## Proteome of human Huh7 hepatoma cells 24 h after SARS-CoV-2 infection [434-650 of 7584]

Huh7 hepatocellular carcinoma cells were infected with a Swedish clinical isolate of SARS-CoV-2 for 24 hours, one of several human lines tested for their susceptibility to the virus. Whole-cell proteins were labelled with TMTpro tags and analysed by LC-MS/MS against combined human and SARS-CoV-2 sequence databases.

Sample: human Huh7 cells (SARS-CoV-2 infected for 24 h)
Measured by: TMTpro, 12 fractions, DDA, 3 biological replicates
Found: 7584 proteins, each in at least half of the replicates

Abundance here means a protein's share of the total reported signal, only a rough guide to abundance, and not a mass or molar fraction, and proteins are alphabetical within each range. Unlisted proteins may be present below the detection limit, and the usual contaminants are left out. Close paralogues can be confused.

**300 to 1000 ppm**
gene,protein
A1CF,APOBEC1 complementation factor
ABCE1,ATP-binding cassette sub-family E member 1
ACAA2,"3-ketoacyl-CoA thiolase, mitochondrial"
ACACA,Acetyl-CoA carboxylase 1
ACADM,"Medium-chain specific acyl-CoA dehydrogenase, mitochondrial"
ACADVL,"Very long-chain specific acyl-CoA dehydrogenase, mitochondrial"
ACAT2,"Acetyl-CoA acetyltransferase, cytosolic"
ACTR2,Actin-related protein 2
ACTR3,Actin-related protein 3
AGMAT,"Guanidino acid hydrolase, mitochondrial"
ALDH4A1,"Delta-1-pyrroline-5-carboxylate dehydrogenase, mitochondrial"
ANP32A,Acidic leucine-rich nuclear phosphoprotein 32 family member A
ANXA4,Annexin A4
AP2B1,AP-2 complex subunit beta
AP2M1,AP-2 complex subunit mu
APEX1,DNA repair nuclease/redox regulator APEX1
APMAP,Adipocyte plasma membrane-associated protein
APOE,Apolipoprotein E
ARCN1,Coatomer subunit delta
ARID3A,AT-rich interactive domain-containing protein 3A
ARPC2,Actin-related protein 2/3 complex subunit 2
ASPH,Aspartyl/asparaginyl beta-hydroxylase
ATP13A1,Endoplasmic reticulum transmembrane helix translocase
ATP5PB,"ATP synthase peripheral stalk subunit b, mitochondrial"
BAZ1B,Tyrosine-protein kinase BAZ1B
BCAM,Basal cell adhesion molecule
CACYBP,Calcyclin-binding protein
CBX3,Chromobox protein homolog 3
CERS2,Ceramide synthase 2
CKAP5,Cytoskeleton-associated protein 5
CLIC1,Chloride intracellular channel protein 1
CLUH,Clustered mitochondria protein homolog
CNN3,Calponin-3
COL2A1,Collagen alpha-1(II) chain
COPG1,Coatomer subunit gamma-1
CSNK2A1,Casein kinase II subunit alpha
CTPS1,CTP synthase 1
CUL2,Cullin-2
CYB5R3,NADH-cytochrome b5 reductase 3
CYCS,Cytochrome c
DDX1,ATP-dependent RNA helicase DDX1
DDX23,Probable ATP-dependent RNA helicase DDX23
DDX27,Probable ATP-dependent RNA helicase DDX27
DDX46,Probable ATP-dependent RNA helicase DDX46
DHCR7,7-dehydrocholesterol reductase
DKC1,H/ACA ribonucleoprotein complex subunit DKC1
DLST,"Dihydrolipoyllysine-residue succinyltransferase component of 2-oxoglutarate dehydrogenase complex, mitochondrial"
DNAJA1,DnaJ homolog subfamily A member 1
DPP3,Dipeptidyl peptidase 3
EEA1,Early endosome antigen 1
EIF2S1,Eukaryotic translation initiation factor 2 subunit 1
EIF3G,Eukaryotic translation initiation factor 3 subunit G
EIF3I,Eukaryotic translation initiation factor 3 subunit I
EIF4A3,Eukaryotic initiation factor 4A-III
EIF5A,Eukaryotic translation initiation factor 5A-1
EIF5B,Eukaryotic translation initiation factor 5B
EPHX1,Epoxide hydrolase 1
ERLIN1,Erlin-1
ERLIN2,Erlin-2
EZR,Ezrin
FABP1,"Fatty acid-binding protein, liver"
FARSB,Phenylalanine--tRNA ligase beta subunit
FEN1,Flap endonuclease 1
FLNC,Filamin-C
FLOT2,Flotillin-2
FTSJ3,pre-rRNA 2'-O-ribose RNA methyltransferase FTSJ3
FUBP1,Far upstream element-binding protein 1
FUBP3,Far upstream element-binding protein 3
FUS,RNA-binding protein FUS
GART,Trifunctional purine biosynthetic protein adenosine-3
GEMIN5,Gem-associated protein 5
GFPT1,Glutamine--fructose-6-phosphate aminotransferase [isomerizing] 1
GOLGB1,Golgin subfamily B member 1
GPD2,"Glycerol-3-phosphate dehydrogenase, mitochondrial"
GSR,"Glutathione reductase, mitochondrial"
GTPBP4,GTP-binding protein 4
H1-1,Histone H1.1
HCFC1,Host cell factor 1
HEATR1,HEAT repeat-containing protein 1
HM13,Signal peptide peptidase
HP1BP3,Heterochromatin protein 1-binding protein 3
HSD17B10,3-hydroxyacyl-CoA dehydrogenase type-2
HUWE1,E3 ubiquitin-protein ligase HUWE1
IDH3A,"Isocitrate dehydrogenase [NAD] subunit alpha, mitochondrial"
KHDRBS1,"KH domain-containing, RNA-binding, signal transduction-associated protein 1"
KIF5B,Kinesin-1 heavy chain
LAMB1,Laminin subunit beta-1
LMAN1,Protein ERGIC-53
LMAN2,Vesicular integral-membrane protein VIP36
LSS,Lanosterol synthase
LYAR,Cell growth-regulating nucleolar protein
MACROH2A1,Core histone macro-H2A.1
MAOB,Amine oxidase [flavin-containing] B
MDC1,Mediator of DNA damage checkpoint protein 1
MDN1,Midasin
MLEC,Malectin
MTA2,Metastasis-associated protein MTA2
MTHFD1,"C-1-tetrahydrofolate synthase, cytoplasmic"
MTREX,Exosome RNA helicase MTR4
MYL6,Myosin light polypeptide 6
NASP,Nuclear autoantigenic sperm protein
NDUFS1,"NADH-ubiquinone oxidoreductase 75 kDa subunit, mitochondrial"
NIPSNAP1,Protein NipSnap homolog 1
NOC2L,Nucleolar complex protein 2 homolog
NOC3L,Nucleolar complex protein 3 homolog
NOP58,Nucleolar protein 58
NPEPPS,Puromycin-sensitive aminopeptidase
NSF,Vesicle-fusing ATPase
NUP153,Nuclear pore complex protein Nup153
NUP155,Nuclear pore complex protein Nup155
NUP210,Nuclear pore membrane glycoprotein 210
NUP214,Nuclear pore complex protein Nup214
NUP98,Nuclear pore complex protein Nup98-Nup96
PABPC4,Polyadenylate-binding protein 4
PCYOX1,Prenylcysteine oxidase 1
PDHB,"Pyruvate dehydrogenase E1 component subunit beta, mitochondrial"
PDLIM1,PDZ and LIM domain protein 1
PDLIM5,PDZ and LIM domain protein 5
PEBP1,Phosphatidylethanolamine-binding protein 1
PGAM5,"Serine/threonine-protein phosphatase PGAM5, mitochondrial"
PGM1,Phosphoglucomutase-1
PHGDH,D-3-phosphoglycerate dehydrogenase
PITRM1,"Presequence protease, mitochondrial"
PNN,Pinin
POLR2A,DNA-directed RNA polymerase II subunit RPB1
PPP2R1A,Serine/threonine-protein phosphatase 2A 65 kDa regulatory subunit A alpha isoform
PRPF40A,Pre-mRNA-processing factor 40 homolog A
PRRC2C,Protein PRRC2C
PSMA1,Proteasome subunit alpha type-1
PSMA2,Proteasome subunit alpha type-2
PSMA6,Proteasome subunit alpha type-6
PSMA7,Proteasome subunit alpha type-7
PSMC1,26S proteasome regulatory subunit 4
PSMC3,26S proteasome regulatory subunit 6A
PSMC4,26S proteasome regulatory subunit 6B
PSMC6,26S proteasome regulatory subunit 10B
PSMD12,26S proteasome non-ATPase regulatory subunit 12
PSMD13,26S proteasome non-ATPase regulatory subunit 13
PSMD3,26S proteasome non-ATPase regulatory subunit 3
PSPC1,Paraspeckle component 1
PTMA,Prothymosin alpha
PUF60,Poly(U)-binding-splicing factor PUF60
PYCR1,"Pyrroline-5-carboxylate reductase 1, mitochondrial"
RAB14,Ras-related protein Rab-14
RAB1B,Ras-related protein Rab-1B
RAD50,DNA repair protein RAD50
RANBP1,Ran-specific GTPase-activating protein
RBM25,RNA-binding protein 25
RCC1,Regulator of chromosome condensation
RDX,Radixin
RIF1,Telomere-associated protein RIF1
RPL18,Large ribosomal subunit protein eL18
RPL18A,Large ribosomal subunit protein eL20
RPL22,Large ribosomal subunit protein eL22
RPL26,Large ribosomal subunit protein uL24
RPL27,Large ribosomal subunit protein eL27
RPL27A,Large ribosomal subunit protein uL15
RPL32,Large ribosomal subunit protein eL32
RPS14,Small ribosomal subunit protein uS11
RPS15A,Small ribosomal subunit protein uS8
RPS18,Small ribosomal subunit protein uS13
RPS8,Small ribosomal subunit protein eS8
RPSA,Small ribosomal subunit protein uS2
RTCB,RNA-splicing ligase RtcB homolog
RTN4,Reticulon-4
RUVBL1,RuvB-like 1
SAE1,SUMO-activating enzyme subunit 1
SAFB2,Scaffold attachment factor B2
SBDS,Ribosome maturation protein SBDS
SEC31A,Protein transport protein Sec31A
SEC63,Translocation protein SEC63 homolog
SEPTIN7,Septin-7
SEPTIN9,Septin-9
SF3A3,Splicing factor 3A subunit 3
SLC25A11,Mitochondrial 2-oxoglutarate/malate carrier protein
SMARCA5,SWI/SNF-related matrix-associated actin-dependent regulator of chromatin subfamily A member 5
SMC2,Structural maintenance of chromosomes protein 2
SMC4,Structural maintenance of chromosomes protein 4
SNRNP70,U1 small nuclear ribonucleoprotein 70 kDa
SON,Protein SON
SPCS2,Signal peptidase complex subunit 2
SRP14,Signal recognition particle 14 kDa protein
SRP68,Signal recognition particle subunit SRP68
SRP72,Signal recognition particle subunit SRP72
SRPRB,Signal recognition particle receptor subunit beta
SRRM2,Serine/arginine repetitive matrix protein 2
SRSF1,Serine/arginine-rich splicing factor 1
SSBP1,"Single-stranded DNA-binding protein, mitochondrial"
SSR4,Translocon-associated protein subunit delta
ST13,Hsc70-interacting protein
STAU1,Double-stranded RNA-binding protein Staufen homolog 1
STMN1,Stathmin
STRAP,Serine-threonine kinase receptor-associated protein
STT3A,Dolichyl-diphosphooligosaccharide--protein glycosyltransferase subunit STT3A
SUCLA2,"Succinate--CoA ligase [ADP-forming] subunit beta, mitochondrial"
SUGP2,SURP and G-patch domain-containing protein 2
TBRG4,FAST kinase domain-containing protein 4
THOC2,THO complex subunit 2
THRAP3,Thyroid hormone receptor-associated protein 3
TJP2,Tight junction protein 2
TMEM109,Voltage-gated monoatomic cation channel TMEM109
TMX2,Thioredoxin-related transmembrane protein 2
TOMM40,Mitochondrial import receptor subunit TOM40 homolog
TPM3,Tropomyosin alpha-3 chain
TPP2,Tripeptidyl-peptidase 2
TUBB,Tubulin beta chain
U2AF2,Splicing factor U2AF 65 kDa subunit
UBA2,SUMO-activating enzyme subunit 2
UBAP2L,Ubiquitin-associated protein 2-like
UQCRB,Cytochrome b-c1 complex subunit 7
USO1,General vesicular transport factor p115
UTP20,Small subunit processome component 20 homolog
UTRN,Utrophin
VAPB,Vesicle-associated membrane protein-associated protein B/C
XPO1,Exportin-1
XRN2,5'-3' exoribonuclease 2
ZNF638,Zinc finger protein 638